CIN8, Kinesin-like protein CIN8 in Saccharomyces cerevisiae [P27895]

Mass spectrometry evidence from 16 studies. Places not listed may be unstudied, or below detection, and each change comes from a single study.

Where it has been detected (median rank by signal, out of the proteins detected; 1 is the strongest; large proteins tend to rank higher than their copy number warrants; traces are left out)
cultured cells  #2300 of 3700 (9 studies, middle half 1800 to 2800)

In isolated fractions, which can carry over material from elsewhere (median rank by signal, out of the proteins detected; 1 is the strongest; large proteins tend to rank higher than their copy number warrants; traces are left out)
cultured cells, 78,000 g pellet  #440 of 2800 (1 study)
cultured cells, chromatin  #1300 of 4600 (1 study)

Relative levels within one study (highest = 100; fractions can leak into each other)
fractions of cultured cells: ER membranes, Rtn1 immunoisolation 100, crude membranes 77, carbonate-washed membranes 74, whole 38
fractions of cultured cells: 78,000 g pellet 100, 24,000 g pellet 37, 1,000 g pellet 22, 3,000 g pellet 22, down to 12,000 g pellet 9

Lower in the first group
nitrogen limitation (C/N 30) vs carbon limitation — Saccharomyces cerevisiae chemostat cultures at dilution rate 0.2 per hour — 1.4-fold (n=2)
nitrogen limitation (C/N 50) vs carbon limitation — Saccharomyces cerevisiae chemostat cultures at dilution rate 0.2 per hour — 1.7-fold (n=2)
2 h glycerol at 37°C vs glucose, wild type — Saccharomyces cerevisiae BY4741 cells — 1.5-fold (n=4)
desiccated and rehydrated soluble fraction vs total lysate — clarified lysate of Saccharomyces cerevisiae BY4742 cells from log-phase culture — 1.7-fold (n=3)

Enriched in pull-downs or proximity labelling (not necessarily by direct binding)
Prp43-TAP pull-down vs untagged control pull-down — TAP pull-downs from Saccharomyces cerevisiae BY4741 cells grown in YPD — quantified only in Prp43-TAP (n=4)

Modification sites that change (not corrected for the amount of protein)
S242 phosphorylation (P27895): nitrogen starvation vs exponential growth, wild type — Saccharomyces cerevisiae wild-type cells grown in synthetic dextrose complete medium — 1.7-fold higher (n=6)
S261 phosphorylation (P27895): nitrogen starvation vs exponential growth, wild type — Saccharomyces cerevisiae wild-type cells grown in synthetic dextrose complete medium — 1.5-fold lower (n=6)
S972 phosphorylation (P27895): heat shock vs exponential growth, both untreated — Saccharomyces cerevisiae cells grown in SD medium — quantified only in exponential untreated (n=3)
T247 phosphorylation (P27895): nitrogen starvation vs exponential growth, wild type — Saccharomyces cerevisiae wild-type cells grown in synthetic dextrose complete medium — 1.9-fold lower (n=6)